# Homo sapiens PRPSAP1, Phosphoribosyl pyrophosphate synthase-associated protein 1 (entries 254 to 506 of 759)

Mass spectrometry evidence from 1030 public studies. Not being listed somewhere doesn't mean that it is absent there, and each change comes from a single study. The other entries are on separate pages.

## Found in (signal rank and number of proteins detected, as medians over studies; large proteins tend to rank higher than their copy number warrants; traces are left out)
renal proximal tubular epithelial cells | rank 2600 of 7500 (1 study)
renal proximal tubular epithelial cells (Homo sapiens with BK polyomavirus) | rank 2600 of 7500 (1 study)
HT-1080 cells | rank 2100 of 5000 (5 studies, 1600 to 4200)
C-28/I2 cells | rank 1800 of 3800 (1 study)
pancreatic neuroendocrine neoplasm | rank 2500 of 7000 (1 study)
H9 embryonic stem cells | rank 2000 of 4600 (1 study)
HFFF-TERT fibroblasts (Homo sapiens with human cytomegalovirus) | rank 2300 of 5800 (1 study)
JSQ-3 cells | rank 1700 of 3300 (1 study)
HEK293 Flp-In cells | rank 2700 of 8400 (1 study)
LS174T cells | rank 2000 of 4700 (2 studies, 1700 to 2400)
high-grade glioma | rank 2000 of 4600 (1 study)
LS180 cells | rank 3100 of 11000 (1 study)
embryonic stem cells | rank 2700 of 8100 (4 studies, 2500 to 3000)
cerebral cortex | rank 2200 of 5500 (5 studies, 1700 to 4100)
HMEC-1 cells | rank 1700 of 3300 (1 study)
patient-derived tumoroids | rank 2500 of 6600 (1 study)
Ishikawa cells | rank 2200 of 5400 (2 studies, 2100 to 2300)
breast tumor | rank 1800 of 3700 (6 studies, 1100 to 3000)
iPSC-derived neuronal cells | rank 2600 of 7600 (1 study)
colorectal cancer organoids | rank 2400 of 6300 (2 studies, 1500 to 3300)
neutrophils | rank 1700 of 3200 (3 studies, 1500 to 1700)
skeletal muscle | rank 1800 of 3700 (6 studies, 1400 to 2100)
SW620 cells | rank 2500 of 6700 (4 studies, 1700 to 4600)
PC-3 and PC-3M cells | rank 1600 of 2600 (1 study)
Huh7 xenograft tumor (Homo sapiens with Mus musculus) | rank 2000 of 4400 (1 study)
MIA PaCa-2 cells | rank 2200 of 5200 (11 studies, middle half 2000 to 2500)
A431 cells | rank 2700 of 7900 (3 studies, 2300 to 5000)
gastric cancer cell lines | rank 2600 of 7500 (1 study)
22Rv1 cells | rank 2200 of 5100 (8 studies, middle half 1900 to 2500)
iPS cells | rank 2000 of 4300 (3 studies, 1800 to 2100)
premotor cortex | rank 1900 of 3700 (1 study)
mammary xenograft tumor (Homo sapiens with Mus musculus) | rank 2800 of 8100 (1 study)
HFFF-TERT fibroblasts (Homo sapiens with Human betaherpesvirus 5) | rank 2600 of 7000 (2 studies, 2000 to 3100)
PEER cells | rank 1800 of 3400 (1 study)
skull | rank 2000 of 4200 (2 studies, 1800 to 2200)
temporal lobe | rank 1900 of 3800 (1 study)
KARPAS-45 cells | rank 1800 of 3400 (1 study)
HCC1937 cells | rank 2000 of 4100 (1 study)
N/TERT keratinocytes | rank 2100 of 4700 (1 study)
CHLA-266 cells | rank 1600 of 2700 (1 study)
Hs 766T cells | rank 1600 of 2700 (1 study)
U251 cells | rank 2300 of 5400 (3 studies, 2000 to 2900)
MCF7 and T47D cells | rank 2700 of 7400 (1 study)
HFF-1 cells | rank 2300 of 5400 (3 studies, 2200 to 2300)
platelets | rank 1900 of 3600 (2 studies, 1600 to 2200)
Caki-2 cells | rank 1800 of 3300 (1 study)
bone marrow mesenchymal stromal cells | rank 2400 of 5800 (1 study)
SW1990 cells | rank 2600 of 7000 (1 study)
keratinocytes | rank 2000 of 4100 (6 studies, 1400 to 2900)
AC16 cells | rank 2500 of 6500 (2 studies, 2100 to 3000)
melanoma | rank 2700 of 7300 (3 studies, 1600 to 3900)
Patu-T cells | rank 1700 of 2800 (1 study)
KG-1 cells | rank 2500 of 6000 (1 study)
KGN cells | rank 2000 of 4100 (3 studies, 2000 to 2200)
iPSC-derived astrocytes (Homo sapiens with JC polyomavirus) | rank 2800 of 7600 (1 study)
diffuse intrinsic pontine glioma cells | rank 1800 of 3300 (1 study)
neurons | rank 2400 of 5800 (1 study)
hippocampal graft (Homo sapiens with Mus musculus) | rank 2800 of 7600 (1 study)
U1 cells (Homo sapiens with Human immunodeficiency virus 1) | rank 2600 of 6400 (1 study)
HD-MB03 cells | rank 2100 of 4300 (2 studies, 2000 to 2200)
monocyte-derived macrophages | rank 2400 of 5700 (6 studies, 1800 to 4500)
H1299 cells | rank 2700 of 7300 (3 studies, 1700 to 3500)
Burkitt lymphoma tumor | rank 2200 of 4900 (1 study)
NCH82 cells | rank 1600 of 2600 (1 study)
olfactory bulb | rank 1800 of 3000 (2 studies, 1700 to 1800)
lymphoblastoid cells | rank 1700 of 2700 (1 study)
glioblastoma tumor | rank 1800 of 3100 (1 study)
exocrine pancreas | rank 2500 of 5800 (2 studies, 2400 to 2600)
BJ-5ta cells | rank 2600 of 6400 (1 study)
bladder cancer cell lines | rank 2300 of 4900 (1 study)
RPE1 cells | rank 2000 of 3800 (4 studies, 1900 to 3900)
leukemic stem/progenitor cells | rank 2900 of 7800 (1 study)
UMRC-2 cells | rank 1600 of 2400 (1 study)
colorectal tumor | rank 2300 of 5100 (4 studies, 2000 to 2900)
ECRF24 cells | rank 1900 of 3300 (1 study)
olfactory neuroepithelial cells | rank 1800 of 2900 (1 study)
WPMY-1 cells | rank 1800 of 3100 (1 study)
SUM159PT cells | rank 2400 of 5600 (5 studies, 2400 to 3500)
HPAC cells | rank 2100 of 4300 (2 studies, 1600 to 2600)
HAP1 cells | rank 2800 of 7100 (11 studies, middle half 2300 to 3400)
HPDE cells | rank 1600 of 2500 (1 study)
osteoblasts | rank 2800 of 7100 (1 study)
THP-1 cells | rank 2300 of 5100 (13 studies, middle half 1800 to 2900)
VCaP cells | rank 2800 of 7100 (1 study)
Calu-3 cells (Homo sapiens with Severe acute respiratory syndrome coronavirus 2) | rank 2800 of 7400 (4 studies, 2200 to 3500)
ACHN cells | rank 1900 of 3400 (1 study)
HEK293 cells | rank 2500 of 6000 (41 studies, middle half 1900 to 3100)
left ventricle | rank 2600 of 6200 (3 studies, 2400 to 3200)
THP-1 macrophages (Homo sapiens with Vaccinia virus) | rank 2800 of 7200 (1 study)
trophoblast stem cells | rank 2400 of 5200 (2 studies, 1600 to 3200)
enteroids | rank 2600 of 6300 (1 study)
jejunal mucosa | rank 2600 of 6400 (1 study)
SK-OV-3 cells | rank 2200 of 4400 (4 studies, 1500 to 2700)
prefrontal cortex | rank 2400 of 5100 (2 studies, 1000 to 3700)
Huh7 cells (Homo sapiens with SARS coronavirus) | rank 2700 of 6500 (1 study)
HPB-ALL cells | rank 1900 of 3200 (1 study)
OPM-2 cells | rank 3000 of 8100 (1 study)
SK-MEL-147 cells | rank 3000 of 8000 (1 study)
naive pluripotent stem cells | rank 2200 of 4300 (1 study)
JJN-3 cells | rank 3000 of 8400 (1 study)
pelvis | rank 2500 of 5400 (1 study)
neural stem cell spheroids | rank 1700 of 2600 (1 study)
RT-112 cells | rank 1700 of 2600 (1 study)
SCC13 cells | rank 2200 of 4400 (1 study)
infrarenal aorta | rank 1600 of 2300 (1 study)
esophagus | rank 2600 of 6000 (1 study)
KG-1a cells | rank 2600 of 6000 (1 study)
Mono-Mac-6 cells | rank 2600 of 6000 (1 study)
T47D cells | rank 2200 of 4300 (8 studies, middle half 1600 to 2400)
MCF10A cells | rank 2900 of 7300 (4 studies, 2500 to 3900)
Kasumi-1 cells | rank 2300 of 4500 (3 studies, 1300 to 2400)
SNU-423 cells | rank 2700 of 6600 (1 study)
A375 cells | rank 2600 of 6100 (10 studies, middle half 2300 to 3000)
RPMI-8226 cells | rank 2700 of 6200 (2 studies, 2600 to 2700)
DLD-1 cells | rank 2500 of 5600 (6 studies, 2000 to 3500)
skin | rank 2100 of 3700 (5 studies, 1800 to 3700)
breast | rank 2700 of 6600 (2 studies, 2500 to 3000)
ERα-CALUX cells | rank 2300 of 4700 (1 study)
MEG-01 cells | rank 2900 of 7300 (2 studies, 2800 to 3000)
sonicate fluid | rank 1800 of 2700 (1 study)
SQ20B cells | rank 1900 of 3200 (1 study)
WM239A cells | rank 2900 of 7200 (1 study)
cholangiocytes | rank 2900 of 7500 (1 study)
cancer-associated fibroblasts | rank 2800 of 6700 (2 studies, 1200 to 4300)
osteosarcoma cells | rank 2900 of 7100 (1 study)
AsPC-1 cells | rank 2500 of 5300 (2 studies, 1900 to 3000)
MDA-MB-231-LM2 cells | rank 2600 of 5600 (1 study)
HFF-1 cells (Homo sapiens with Human betaherpesvirus 5) | rank 2400 of 5100 (1 study)
WM-266-4 cells | rank 1700 of 2500 (1 study)
iPSC-derived microglia | rank 2800 of 6700 (2 studies, 1600 to 4000)
LP-1 cells | rank 3100 of 8100 (1 study)
prostate cancer cells | rank 3100 of 8400 (2 studies, 2400 to 3900)
stem cell-derived cardiomyocyte aggregates | rank 2200 of 4000 (1 study)
A673 cells | rank 2600 of 5900 (2 studies, 2400 to 2900)
2102Ep cells | rank 1900 of 3200 (1 study)
monocytes (Homo sapiens with Zika virus) | rank 1800 of 2800 (1 study)
CCRF-CEM cells | rank 2100 of 3600 (1 study)
dermal lymphatic endothelial cells | rank 2300 of 4600 (1 study)
conventional CD4+ T cells | rank 1900 of 3000 (1 study)
COR-L24 cells | rank 3200 of 8500 (1 study)
GSC456 glioblastoma stem cells | rank 2900 of 7000 (1 study)
colon organoids | rank 2400 of 4800 (2 studies, 1300 to 3500)
dentate gyrus | rank 2400 of 4900 (1 study)
H441 cells | rank 3000 of 7700 (2 studies, 2800 to 3300)
iPSC-derived midbrain dopaminergic neurons | rank 2800 of 6800 (2 studies, 2700 to 3000)
SK-MEL-239 cells | rank 2400 of 4700 (1 study)
pancreatic duct-like organoids | rank 2500 of 5200 (2 studies, 2200 to 2800)
ARPE-19 cells | rank 2800 of 6600 (2 studies, 1600 to 4100)
T-REx-293 cells | rank 2900 of 7100 (2 studies, 2600 to 3200)
brown adipocytes | rank 1900 of 3100 (1 study)
CD34+ bone marrow cells | rank 2200 of 4100 (1 study)
organotypic epidermis | rank 2900 of 6700 (1 study)
skin fibroblasts | rank 2300 of 4300 (8 studies, middle half 1700 to 2700)
vertebra | rank 2600 of 5700 (1 study)
HFFF2 cells (Homo sapiens with Human betaherpesvirus 5) | rank 2900 of 6800 (1 study)
RCC4 cells | rank 2800 of 6300 (1 study)
bronchial epithelial cells (Homo sapiens with Severe acute respiratory syndrome coronavirus 2) | rank 2600 of 5400 (1 study)
skeletal muscle myotubes | rank 2000 of 3400 (2 studies, 1800 to 2300)
SUP-T1 cells | rank 2000 of 3100 (1 study)
luminal progenitor cells | rank 2700 of 5800 (1 study)
SK-N-SH cells (Homo sapiens with Severe acute respiratory syndrome coronavirus 2) | rank 2400 of 4600 (1 study)
adipocytes | rank 2100 of 3700 (2 studies, 1800 to 2500)
U-937 cells | rank 2700 of 5800 (5 studies, 1200 to 3200)
regulatory T cells | rank 2000 of 3100 (1 study)
low-grade serous ovarian carcinoma cell lines | rank 2600 of 5500 (1 study)
H4 neuroglioma cells | rank 2100 of 3500 (1 study)
Flp-In T-REx 293 cells | rank 3200 of 8300 (1 study)
bronchial epithelial cells | rank 2600 of 5500 (1 study)
monocyte-derived mature dendritic cells | rank 2200 of 3800 (1 study)
CD8+ T cell clones | rank 1900 of 2800 (1 study)
MFM223 and MDA-MB-231 cells | rank 3000 of 6900 (1 study)
GAMG cells | rank 3000 of 7000 (2 studies, 2800 to 3100)
pluripotent stem cells | rank 2700 of 5600 (1 study)
Panc 10.05 cells | rank 2600 of 5500 (1 study)
CD8+ CAR-T cells | rank 2800 of 6400 (1 study)
iPSC-derived macrophages | rank 2600 of 5300 (3 studies, 2400 to 2700)
Huh-7 Lunet cells | rank 1900 of 2700 (1 study)
SK-MEL-28 cells | rank 3700 of 11000 (1 study)
patient-derived glioblastoma cells | rank 2300 of 4100 (1 study)
coronary artery smooth muscle cells | rank 2200 of 3600 (2 studies, 1800 to 2500)
NCI-H1568 cells | rank 3000 of 7200 (1 study)
MCF-7 cells | rank 2700 of 5600 (24 studies, middle half 1700 to 3300)
tonsil | rank 2500 of 5000 (1 study)
HLE-B3 cells | rank 2500 of 4600 (1 study)
midbrain organoids | rank 2900 of 6300 (1 study)
bronchial epithelial cells (Homo sapiens with Severe acute respiratory syndrome-related coronavirus) | rank 2700 of 5400 (1 study)
P12-ICHIKAWA cells | rank 2100 of 3300 (1 study)
kidney tubulointerstitium | rank 3000 of 6800 (1 study)
Caco-2 cells | rank 3000 of 6800 (3 studies, 1900 to 3300)
cardiac fibroblasts | rank 2300 of 3900 (1 study)
mature monocyte-derived dendritic cells (Homo sapiens with human herpesvirus 1) | rank 2200 of 3800 (1 study)
pancreatic islets | rank 2800 of 5800 (2 studies, 2700 to 2900)
HBEC3-KT cells | rank 2500 of 4600 (1 study)
kidney cortex | rank 2900 of 6200 (1 study)
skull bone marrow | rank 2400 of 4300 (1 study)
SK-N-BE(2) cells (Homo sapiens with Human alphaherpesvirus 3) | rank 2700 of 5600 (1 study)
retina | rank 2300 of 4100 (2 studies, 1400 to 3300)
CD3+ T cells | rank 2000 of 3100 (1 study)
low-density neutrophils | rank 2100 of 3200 (1 study)
prostate cancer organoids | rank 3100 of 7100 (1 study)
metastatic pancreatic ductal adenocarcinoma tumor | rank 3100 of 7000 (1 study)
MM6 cells | rank 2800 of 5900 (1 study)
synovial fibroblasts | rank 2900 of 6000 (1 study)
PL-21 cells | rank 2800 of 5700 (1 study)
NCI-H1975 cells | rank 2800 of 5500 (2 studies, 1900 to 3600)
IMR-32 cells | rank 2100 of 3200 (1 study)
ovary | rank 2200 of 3600 (2 studies, 1600 to 2900)
RC-K8 cells | rank 3300 of 7800 (1 study)
CA1 region of hippocampus | rank 2700 of 5300 (1 study)
iPSC-derived cardiomyocyte differentiation culture | rank 2500 of 4400 (1 study)
PeTa cells | rank 2300 of 3700 (1 study)
lung microvascular endothelial cells | rank 2500 of 4600 (1 study)
OE33 cells | rank 2800 of 5500 (1 study)
KM12L4a cells | rank 2800 of 5600 (1 study)
EBC-1 cells | rank 3200 of 7100 (1 study)
A1847 cells | rank 2500 of 4400 (1 study)
THP-1 macrophages | rank 2400 of 4000 (6 studies, 1200 to 3200)
K562 cells | rank 3000 of 6200 (19 studies, middle half 2100 to 3300)
brain endothelial cells | rank 3500 of 8500 (1 study)
monocytes | rank 2200 of 3400 (2 studies, 1800 to 2600)
Hep3B2.1-7 cells | rank 3100 of 6600 (1 study)
middle temporal gyrus | rank 2200 of 3200 (1 study)
BT-20 cells | rank 2900 of 6000 (2 studies, 1800 to 4100)
temporal cortex | rank 2600 of 4800 (2 studies, 2600 to 2700)
occipital cortex | rank 2300 of 3800 (1 study)
HEK293T cells (Homo sapiens with Severe acute respiratory syndrome coronavirus 2) | rank 2800 of 5200 (1 study)
kidney organoids | rank 2200 of 3500 (1 study)
iPSC-derived endothelial cells | rank 3100 of 6700 (1 study)
TIG-3 cells | rank 3100 of 6700 (1 study)
pancreatic tumor | rank 3500 of 8200 (2 studies, 3400 to 3600)
sensorimotor cortex | rank 2200 of 3200 (1 study)
paraganglioma | rank 2300 of 3500 (1 study)
UM-UC-3 cells | rank 2500 of 4100 (2 studies, 1900 to 3000)
lung endothelial cells | rank 3500 of 8500 (1 study)
NCI-H838 cells | rank 2200 of 3100 (1 study)
mesangial cells | rank 3200 of 6800 (1 study)
MO3.13 cells | rank 2200 of 3200 (1 study)
AML cells | rank 2900 of 5800 (4 studies, 1600 to 3500)
OCI-AML5 cells | rank 3000 of 5900 (1 study)
UPMM3 cells | rank 2200 of 3200 (1 study)
foreskin fibroblasts | rank 2700 of 4900 (2 studies, 1600 to 3800)
iPSC-derived retinal pigment epithelium | rank 3400 of 7600 (1 study)
blood platelets | rank 2300 of 3700 (2 studies, 2000 to 2600)
PLB-985 cells | rank 3000 of 5900 (1 study)
stem cell-derived cerebral organoids | rank 2900 of 5600 (1 study)
brain microvascular endothelial cells | rank 2700 of 4900 (5 studies, 1900 to 3200)
acute myeloid leukemia cells | rank 2500 of 4300 (1 study)
LPS141 cells | rank 3200 of 6600 (1 study)
LGG275 astrocytoma cells | rank 2800 of 5300 (1 study)
DKFZ-BT66 cells | rank 2900 of 5700 (1 study)
pluripotent stem cell-derived neurons | rank 2500 of 4100 (1 study)
left atrium | rank 2800 of 5300 (1 study)
HCT-15 cells | rank 2900 of 5400 (1 study)